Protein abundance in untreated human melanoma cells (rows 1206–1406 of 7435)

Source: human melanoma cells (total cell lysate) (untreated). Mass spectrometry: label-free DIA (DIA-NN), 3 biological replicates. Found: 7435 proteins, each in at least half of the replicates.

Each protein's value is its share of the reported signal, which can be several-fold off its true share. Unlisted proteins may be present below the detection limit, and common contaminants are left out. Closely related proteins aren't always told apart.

rank,gene,protein_id,protein_name,share (%)
1206,APPL2,Q8NEU8,DCC-interacting protein 13-beta,0.011
1207,PPP1R7,Q15435,Protein phosphatase 1 regulatory subunit 7,0.011
1208,UBAP2L,Q14157,Ubiquitin-associated protein 2-like,0.011
1209,SNX2,O60749,Sorting nexin-2,0.011
1210,SLC16A1,P53985,Monocarboxylate transporter 1,0.011
1211,SAR1A,Q9NR31,Small COPII coat GTPase SAR1A,0.011
1212,ITGA3,P26006,Integrin alpha-3,0.011
1213,ARL2,P36404,ADP-ribosylation factor-like protein 2,0.011
1214,QKI,Q96PU8,KH domain-containing RNA-binding protein QKI,0.011
1215,PPIH,O43447,Peptidyl-prolyl cis-trans isomerase H,0.011
1216,PUS7,Q96PZ0,Pseudouridylate synthase 7 homolog,0.011
1217,GIPC1,O14908,PDZ domain-containing protein GIPC1,0.011
1218,CLUH,O75153,Clustered mitochondria protein homolog,0.011
1219,CCDC134,Q9H6E4,Coiled-coil domain-containing protein 134,0.011
1220,METTL1,Q9UBP6,tRNA (guanine-N(7)-)-methyltransferase,0.011
1221,PRKAR2B,P31323,cAMP-dependent protein kinase type II-beta regulatory subunit,0.011
1222,RAB21,Q9UL25,Ras-related protein Rab-21,0.011
1223,CBX3,Q13185,Chromobox protein homolog 3,0.011
1224,KDM1A,O60341,Lysine-specific histone demethylase 1A,0.011
1225,CEP170,Q5SW79,Centrosomal protein of 170 kDa,0.011
1226,SORT1,Q99523,Sortilin,0.011
1227,TYR,P14679,Tyrosinase,0.011
1228,GMFB,P60983,Glia maturation factor beta,0.011
1229,POLR1A,O95602,DNA-directed RNA polymerase I subunit RPA1,0.011
1230,RPL39/RPL39P5,P62891,Large ribosomal subunit protein eL39,0.011
1231,AARSD1,Q9BTE6,Alanyl-tRNA editing protein Aarsd1,0.011
1232,LTA4H,P09960,Leukotriene A-4 hydrolase,0.011
1233,USP9X,Q93008,Ubiquitin carboxyl-terminal hydrolase 9X,0.011
1234,DDX21,Q9NR30,Nucleolar RNA helicase 2,0.011
1235,SEC23IP,Q9Y6Y8,SEC23-interacting protein,0.011
1236,MYH10,P35580,Myosin-10,0.011
1237,PFKL,P17858,"ATP-dependent 6-phosphofructokinase, liver type",0.011
1238,IARS2,Q9NSE4,"Isoleucine--tRNA ligase, mitochondrial",0.011
1239,SF3A2,Q15428,Splicing factor 3A subunit 2,0.011
1240,STK26/STK24,Q9P289,Serine/threonine-protein kinase 26,0.011
1241,DUSP3,P51452,Dual specificity protein phosphatase 3,0.011
1242,CD151,P48509,CD151 antigen,0.011
1243,NRDC,O43847,Nardilysin,0.011
1244,GFPT1,Q06210,Glutamine--fructose-6-phosphate aminotransferase [isomerizing] 1,0.011
1245,ACOT13,Q9NPJ3,Acyl-coenzyme A thioesterase 13,0.011
1246,URM1,Q9BTM9,Ubiquitin-related modifier 1,0.011
1247,HNRNPA3,P51991,Heterogeneous nuclear ribonucleoprotein A3,0.011
1248,CASP3,P42574,Caspase-3,0.011
1249,PDXK,O00764,Pyridoxal kinase,0.011
1250,PPP3CA,Q08209,Protein phosphatase 3 catalytic subunit alpha,0.011
1251,PTGES2,Q9H7Z7,Prostaglandin E synthase 2,0.011
1252,CALD1,Q05682,Caldesmon,0.011
1253,TMPO,P42166,"Lamina-associated polypeptide 2, isoform alpha",0.011
1254,MATR3,P43243,Matrin-3,0.011
1255,SDSL,Q96GA7,Serine dehydratase-like,0.011
1256,UPF1,Q92900,Regulator of nonsense transcripts 1,0.011
1257,SUGT1,Q9Y2Z0,Protein SGT1 homolog,0.011
1258,GRB2,P62993,Growth factor receptor-bound protein 2,0.011
1259,XRCC1,P18887,DNA repair protein XRCC1,0.011
1260,TNPO3,Q9Y5L0,Transportin-3,0.011
1261,RAMAC,Q9BTL3,RNA guanine-N7 methyltransferase activating subunit,0.011
1262,DCAF1,Q9Y4B6,DDB1- and CUL4-associated factor 1,0.011
1263,NUDT5,Q9UKK9,ADP-sugar pyrophosphatase,0.011
1264,TERF2IP,Q9NYB0,Telomeric repeat-binding factor 2-interacting protein 1,0.011
1265,PRPS1,P60891,Ribose-phosphate pyrophosphokinase 1,0.011
1266,AASDHPPT,Q9NRN7,L-aminoadipate-semialdehyde dehydrogenase-phosphopantetheinyl transferase,0.011
1267,UFC1,Q9Y3C8,Ubiquitin-fold modifier-conjugating enzyme 1,0.011
1268,HNRNPUL1,Q9BUJ2,Heterogeneous nuclear ribonucleoprotein U-like protein 1,0.011
1269,ACO1,P21399,Cytoplasmic aconitate hydratase,0.011
1270,RAB35,Q15286,Ras-related protein Rab-35,0.011
1271,WBP11,Q9Y2W2,WW domain-binding protein 11,0.011
1272,RPS24,P62847,Small ribosomal subunit protein eS24,0.011
1273,RPN2,P04844,Dolichyl-diphosphooligosaccharide--protein glycosyltransferase subunit 2,0.011
1274,PNKP,Q96T60,Bifunctional polynucleotide phosphatase/kinase,0.011
1275,ARFIP1,P53367,Arfaptin-1,0.011
1276,CHID1,Q9BWS9,Chitinase domain-containing protein 1,0.011
1277,PSMF1,Q92530,Proteasome inhibitor PI31 subunit,0.011
1278,ECH1,Q13011,"Delta(3,5)-Delta(2,4)-dienoyl-CoA isomerase, mitochondrial",0.011
1279,OVCA2,Q8WZ82,Esterase OVCA2,0.011
1280,MLANA,Q16655,Melanoma antigen recognized by T-cells 1,0.011
1281,CDK9,P50750,Cyclin-dependent kinase 9,0.011
1282,COG7,P83436,Conserved oligomeric Golgi complex subunit 7,0.011
1283,NCAPD2,Q15021,Condensin complex subunit 1,0.011
1284,TBCE,Q15813,Tubulin-specific chaperone E,0.01
1285,FOXK1,P85037,Forkhead box protein K1,0.01
1286,RNASEH2C,Q8TDP1,Ribonuclease H2 subunit C,0.01
1287,DFFA,O00273,DNA fragmentation factor subunit alpha,0.01
1288,DHX38,Q92620,Pre-mRNA-splicing factor ATP-dependent RNA helicase PRP16,0.01
1289,LSM2,Q9Y333,U6 snRNA-associated Sm-like protein LSm2,0.01
1290,PDCD4,Q53EL6,Programmed cell death protein 4,0.01
1291,HNRNPAB,Q99729,Heterogeneous nuclear ribonucleoprotein A/B,0.01
1292,AK6,Q9Y3D8,Adenylate kinase isoenzyme 6,0.01
1293,LAMB1,P07942,Laminin subunit beta-1,0.01
1294,MDC1,Q14676,Mediator of DNA damage checkpoint protein 1,0.01
1295,SNX18,Q96RF0,Sorting nexin-18,0.01
1296,SUMO2,P61956,Small ubiquitin-related modifier 2,0.01
1297,UNC45A,Q9H3U1,Protein unc-45 homolog A,0.01
1298,ANKFY1,Q9P2R3,Rabankyrin-5,0.01
1299,PDLIM4,P50479,PDZ and LIM domain protein 4,0.01
1300,PTGR1,Q14914,Prostaglandin reductase 1,0.01
1301,PDXDC1,Q6P996,Pyridoxal-dependent decarboxylase domain-containing protein 1,0.01
1302,HSD17B12,Q53GQ0,Very-long-chain 3-oxoacyl-CoA reductase,0.01
1303,CLTB,P09497,Clathrin light chain B,0.01
1304,CTNND1,O60716,Catenin delta-1,0.01
1305,PYGL,P06737,"Glycogen phosphorylase, liver form",0.01
1306,PCYT2,Q99447,Ethanolamine-phosphate cytidylyltransferase,0.01
1307,WDR82,Q6UXN9,WD repeat-containing protein 82,0.01
1308,UBXN7,O94888,UBX domain-containing protein 7,0.01
1309,PARN,O95453,Poly(A)-specific ribonuclease PARN,0.01
1310,ME2,P23368,"NAD-dependent malic enzyme, mitochondrial",0.01
1311,SLAIN2,Q9P270,SLAIN motif-containing protein 2,0.01
1312,CSNK1A1,P48729,Casein kinase I isoform alpha,0.01
1313,ICAM1,P05362,Intercellular adhesion molecule 1,0.01
1314,TOMM34,Q15785,Mitochondrial import receptor subunit TOM34,0.01
1315,GBE1,Q04446,"1,4-alpha-glucan-branching enzyme",0.01
1316,RBBP9,O75884,Serine hydrolase RBBP9,0.01
1317,TRAPPC12,Q8WVT3,Trafficking protein particle complex subunit 12,0.01
1318,CUL4B,Q13620,Cullin-4B,0.01
1319,CSTF2,P33240,Cleavage stimulation factor subunit 2,0.01
1320,SCARB1,Q8WTV0,Scavenger receptor class B member 1,0.01
1321,PDCD5,O14737,Programmed cell death protein 5,0.01
1322,TSC22D4,Q9Y3Q8,TSC22 domain family protein 4,0.01
1323,PTPN23,Q9H3S7,Tyrosine-protein phosphatase non-receptor type 23,0.01
1324,ACTBL2,Q562R1,Beta-actin-like protein 2,0.01
1325,PDHB,P11177,"Pyruvate dehydrogenase E1 component subunit beta, mitochondrial",0.01
1326,PMPCA,Q10713,Mitochondrial-processing peptidase subunit alpha,0.01
1327,ACSS2,Q9NR19,"Acetyl-coenzyme A synthetase, cytoplasmic",0.01
1328,PDCD6,O75340,Programmed cell death protein 6,0.01
1329,ANXA1,P04083,Annexin A1,0.01
1330,PRKCD,Q05655,Protein kinase C delta type,0.01
1331,ELAC2,Q9BQ52,Zinc phosphodiesterase ELAC protein 2,0.01
1332,SOX10,P56693,Transcription factor SOX-10,0.01
1333,FBXO22,Q8NEZ5,F-box only protein 22,0.01
1334,CHMP4B,Q9H444,Charged multivesicular body protein 4b,0.01
1335,LRBA,P50851,Lipopolysaccharide-responsive and beige-like anchor protein,0.01
1336,DCTN1,Q14203,Dynactin subunit 1,0.01
1337,NUDCD2,Q8WVJ2,NudC domain-containing protein 2,0.01
1338,TRIM47,Q96LD4,E3 ubiquitin-protein ligase TRIM47,0.01
1339,ADPRS,Q9NX46,ADP-ribosylhydrolase ARH3,0.01
1340,UBE2L6,O14933,Ubiquitin/ISG15-conjugating enzyme E2 L6,0.0099
1341,MEPCE,Q7L2J0,7SK snRNA methylphosphate capping enzyme,0.0099
1342,RBM4B/RBM4,Q9BQ04,RNA-binding protein 4B,0.0099
1343,KAT2B,Q92831,Histone acetyltransferase KAT2B,0.0099
1344,PRDX3,P30048,"Thioredoxin-dependent peroxide reductase, mitochondrial",0.0099
1345,EIF2B3,Q9NR50,Translation initiation factor eIF2B subunit gamma,0.0099
1346,APP,P05067,Amyloid-beta precursor protein,0.0099
1347,UMPS,P11172,Uridine 5'-monophosphate synthase,0.0099
1348,LTBP3,Q9NS15,Latent-transforming growth factor beta-binding protein 3,0.0099
1349,PFDN1,O60925,Prefoldin subunit 1,0.0099
1350,PLPBP,O94903,Pyridoxal phosphate homeostasis protein,0.0099
1351,CIAO1,O76071,Probable cytosolic iron-sulfur protein assembly protein CIAO1,0.0099
1352,TXLNA,P40222,Alpha-taxilin,0.0099
1353,SLC7A1,P30825,High affinity cationic amino acid transporter 1,0.0099
1354,CD2BP2,O95400,CD2 antigen cytoplasmic tail-binding protein 2,0.0099
1355,MARCKSL1,P49006,MARCKS-related protein,0.0099
1356,WDR12,Q9GZL7,Ribosome biogenesis protein WDR12,0.0098
1357,PSMG3,Q9BT73,Proteasome assembly chaperone 3,0.0098
1358,ABCB6,Q9NP58,ATP-binding cassette sub-family B member 6,0.0098
1359,TMED10,P49755,Transmembrane emp24 domain-containing protein 10,0.0098
1360,DECR1,Q16698,"2,4-dienoyl-CoA reductase [(3E)-enoyl-CoA-producing], mitochondrial",0.0098
1361,THUMPD1,Q9NXG2,THUMP domain-containing protein 1,0.0098
1362,UAP1L1,Q3KQV9,UDP-N-acetylhexosamine pyrophosphorylase-like protein 1,0.0097
1363,DIAPH1,O60610,Protein diaphanous homolog 1,0.0097
1364,MAPK3,P27361,Mitogen-activated protein kinase 3,0.0097
1365,UBE3A,Q05086,Ubiquitin-protein ligase E3A,0.0097
1366,SSR1,P43307,Translocon-associated protein subunit alpha,0.0097
1367,TUBB6,Q9BUF5,Tubulin beta-6 chain,0.0097
1368,GSDMD,P57764,Gasdermin-D,0.0097
1369,SLC7A5,Q01650,Large neutral amino acids transporter small subunit 1,0.0097
1370,ZHX1,Q9UKY1,Zinc fingers and homeoboxes protein 1,0.0096
1371,ARL8A/ARL8B,Q96BM9,ADP-ribosylation factor-like protein 8A,0.0096
1372,TMED9,Q9BVK6,Transmembrane emp24 domain-containing protein 9,0.0096
1373,COPG2,Q9UBF2,Coatomer subunit gamma-2,0.0096
1374,MCAM,P43121,Cell surface glycoprotein MUC18,0.0096
1375,GEMIN5,Q8TEQ6,Gem-associated protein 5,0.0096
1376,PLD3,Q8IV08,5'-3' exonuclease PLD3,0.0096
1377,RFC2,P35250,Replication factor C subunit 2,0.0096
1378,SWAP70,Q9UH65,Switch-associated protein 70,0.0095
1379,CYB5B,O43169,Cytochrome b5 type B,0.0095
1380,TP53BP1,Q12888,TP53-binding protein 1,0.0095
1381,CSK,P41240,Tyrosine-protein kinase CSK,0.0095
1382,UBR7,Q8N806,Putative E3 ubiquitin-protein ligase UBR7,0.0095
1383,UBE2E1,P51965,Ubiquitin-conjugating enzyme E2 E1,0.0095
1384,DEK,P35659,Protein DEK,0.0095
1385,SMC1A,Q14683,Structural maintenance of chromosomes protein 1A,0.0094
1386,IDE,P14735,Insulin-degrading enzyme,0.0094
1387,SLC43A3,Q8NBI5,Equilibrative nucleobase transporter 1,0.0094
1388,PGP,A6NDG6,Glycerol-3-phosphate phosphatase,0.0094
1389,CPQ,Q9Y646,Carboxypeptidase Q,0.0094
1390,IDI1,Q13907,Isopentenyl-diphosphate Delta-isomerase 1,0.0094
1391,SEC24C,P53992,Protein transport protein Sec24C,0.0094
1392,LAMTOR5,O43504,Ragulator complex protein LAMTOR5,0.0094
1393,KIF2A,O00139,Kinesin-like protein KIF2A,0.0093
1394,PPP1R14B,Q96C90,Protein phosphatase 1 regulatory subunit 14B,0.0093
1395,SNX1,Q13596,Sorting nexin-1,0.0093
1396,PPP5C,P53041,Serine/threonine-protein phosphatase 5,0.0093
1397,PAFAH1B2,P68402,Platelet-activating factor acetylhydrolase IB subunit alpha2,0.0093
1398,RPS6KA3,P51812,Ribosomal protein S6 kinase alpha-3,0.0093
1399,HNRNPR,O43390,Heterogeneous nuclear ribonucleoprotein R,0.0093
1400,NMD3,Q96D46,60S ribosomal export protein NMD3,0.0093
1401,RIC8A,Q9NPQ8,Chaperone Ric-8A,0.0093
1402,SLK,Q9H2G2,STE20-like serine/threonine-protein kinase,0.0093
1403,SEC23A,Q15436,Protein transport protein Sec23A,0.0092
1404,RNF14,Q9UBS8,E3 ubiquitin-protein ligase RNF14,0.0092
1405,CC2D1A,Q6P1N0,Coiled-coil and C2 domain-containing protein 1A,0.0092
1406,PDIA5,Q14554,Protein disulfide-isomerase A5,0.0092